**Nudc (Nuclear migration protein nudC) in Rattus norvegicus**

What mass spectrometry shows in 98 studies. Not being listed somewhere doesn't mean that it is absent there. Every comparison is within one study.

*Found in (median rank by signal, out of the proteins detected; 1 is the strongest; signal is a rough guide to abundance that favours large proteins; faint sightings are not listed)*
* heart primordium  rank 150 of 7200 (1 study)
* primitive heart tube  rank 250 of 7100 (1 study)
* ependymal cells  rank 130 of 1100 (1 study)
* bronchoalveolar lavage fluid  rank 91 of 470 (1 study)
* neurointermediate lobe of pituitary  rank 380 of 7800 (1 study)
* lateral septum  rank 320 of 3800 (1 study)
* testis  rank 300 of 3000 (4 studies, 270 to 570)
* INS-1 832/13 cells  rank 340 of 3200 (1 study)
* RCS cells  rank 370 of 3400 (1 study)
* cortical neurons  rank 410 of 3300 (2 studies, 260 to 560)
* cultured neuronal cells  rank 640 of 6300 (1 study)
* R28 cells  rank 540 of 4200 (1 study)
* trigeminal ganglion  rank 580 of 4800 (1 study)
* INS-1 cells  rank 610 of 5000 (1 study)
* visual cortex  rank 420 of 1900 (1 study)
* PC12 cells  rank 610 of 3600 (3 studies, 280 to 760)
* astrocytes  rank 630 of 3700 (1 study)
* cardiomyocytes  rank 640 of 3500 (4 studies, 470 to 720)
* primary hepatocytes  rank 510 of 2200 (1 study)
* spleen  rank 570 of 2600 (1 study)
* NR8383 cells  rank 680 of 3700 (2 studies, 510 to 850)
* lung  rank 830 of 5100 (3 studies, 800 to 1100)
* thymus  rank 720 of 3800 (1 study)
* cardiac fibroblasts  rank 630 of 2800 (1 study)
* medial amygdala  rank 830 of 4500 (1 study)
* spinal cord  rank 930 of 5500 (4 studies, 730 to 1500)
* hippocampus  rank 850 of 4200 (10 studies, middle half 710 to 1000)
* oligodendrocyte precursor cells  rank 780 of 3400 (1 study)
* medial prefrontal cortex  rank 900 of 4500 (1 study)
* neocortex  rank 870 of 3300 (1 study)
* nucleus accumbens  rank 1200 of 5900 (2 studies, 920 to 1400)
* retina  rank 400 of 690 (1 study)
* brain  rank 870 of 3200 (9 studies, middle half 810 to 1200)
* ovary  rank 770 of 2400 (1 study)
* glomerulus  rank 1200 of 6200 (1 study)
* INS-1E cells  rank 1300 of 6300 (2 studies, 680 to 1900)
* C6 cells  rank 600 of 1300 (1 study)
* kidney tubules  rank 1300 of 5900 (1 study)
* cardiomyocyte-neuron co-culture  rank 820 of 2500 (1 study)
* cerebral cortex  rank 1100 of 3900 (1 study)
* bone marrow mesenchymal stromal cells  rank 1500 of 7300 (1 study)
* heart left ventricle  rank 1000 of 3300 (4 studies, 480 to 1500)
* cerebellar white matter  rank 1200 of 4900 (1 study)
* heart  rank 1200 of 4200 (9 studies, middle half 1100 to 1400)
* liver microtissues  rank 540 of 880 (1 study)
* kidney  rank 1200 of 4000 (6 studies, 990 to 1600)
* cerebellum molecular layer  rank 1400 of 5100 (1 study)
* liver  rank 1100 of 3300 (13 studies, middle half 890 to 1200)
* frontal cortex  rank 1500 of 5800 (2 studies, 1100 to 1900)
* heart ventricle  rank 1000 of 2100 (1 study)
* NR8383 macrophages  rank 800 of 1300 (1 study)
* muscle  rank 950 of 1400 (1 study)
* skeletal muscle  rank 1300 of 2600 (2 studies, 1000 to 1600)
* submandibular gland  rank 1800 of 4700 (1 study)
* spinal dorsal horn  rank 1100 of 1700 (1 study)
* atrial cardiomyocytes  rank 2100 of 4400 (1 study)
* prostate  rank 2400 of 3900 (1 study)

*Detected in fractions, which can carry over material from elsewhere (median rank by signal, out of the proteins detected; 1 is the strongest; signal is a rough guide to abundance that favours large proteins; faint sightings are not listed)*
* prefrontal cortex, cytosol  rank 260 of 1200 (2 studies, 250 to 260)
* INS-1E cells, cytoplasm  rank 810 of 6800 (1 study)
* PC12 cells, culture medium  rank 480 of 1900 (1 study)
* hippocampus, synaptoneurosomes  rank 780 of 3800 (1 study)
* L6 myoblasts, membranes  rank 1100 of 6200 (1 study)
* cultured neurons, membranes  rank 670 of 2300 (1 study)
* frontal cortex, synaptosomes  rank 1500 of 6700 (1 study)

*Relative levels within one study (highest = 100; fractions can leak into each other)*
* testis 100, spleen 43, brain 39, liver 37, down to skeletal muscle 16
* testis 100, lung 32, kidney 24, skeletal muscle 13
* testis 100, brain 41, liver 34, kidney 27
* fractions of INS-1E cells: cytoplasm 100, whole 24, nucleus 1, membranes 1

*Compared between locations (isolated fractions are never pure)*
* Rattus norvegicus brain | synaptic vesicle fraction vs synaptosome fraction | 2.9x lower (n=3)
* Rattus norvegicus INS-1E cells | cytoplasm vs total lysate | 2.7x higher (n=3)
* Rattus norvegicus INS-1E cells | membrane fraction vs total lysate | 28x lower (n=3)
* Rattus norvegicus INS-1E cells | nucleus vs total lysate | 20x lower (n=3)
* Rattus norvegicus | leg muscle vs kidney | 1.7x lower (n=4)
* Rattus norvegicus | testis vs liver, both fresh frozen | 3.8x higher (n=4)
* Rattus norvegicus | testis vs kidney | 4.3x higher (n=4)
* Rattus norvegicus | testis vs liver | 2.3x higher (n=3)